Title: AP-4 complex accessory subunit tepsin (ENTHD2), Homo sapiens

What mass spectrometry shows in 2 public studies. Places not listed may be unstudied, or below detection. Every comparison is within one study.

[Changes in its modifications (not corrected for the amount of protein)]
• S177 phosphorylation (A0A1B0GV70): vvDD-IL2 vaccinia virus infection vs mock — human PANC-1 pancreatic carcinoma cells — 2.1× higher (n=4)
• S203 phosphorylation (A0A1B0GV70): vvDD-IL2 vaccinia virus infection vs mock — human PANC-1 pancreatic carcinoma cells — 1.3× lower (n=4)
• S401 phosphorylation (A0A1B0GV70): vvDD-IL2 vaccinia virus infection vs mock — human PANC-1 pancreatic carcinoma cells — 1.5× lower (n=4)
• S401 phosphorylation (A0A1B0GV70): DYRK1A(WT)-SFB overexpression vs parental — human RPE-1 retinal pigment epithelial cells — 1.9× lower (n=4)
• S401 phosphorylation (A0A1B0GV70): kinase-dead DYRK1A(K188R)-SFB vs wild-type DYRK1A-SFB overexpression — human RPE-1 retinal pigment epithelial cells — 1.9× higher (n=4)
• T175 phosphorylation (A0A1B0GV70): vvDD-IL2 vaccinia virus infection vs mock — human PANC-1 pancreatic carcinoma cells — 1.6× higher (n=4)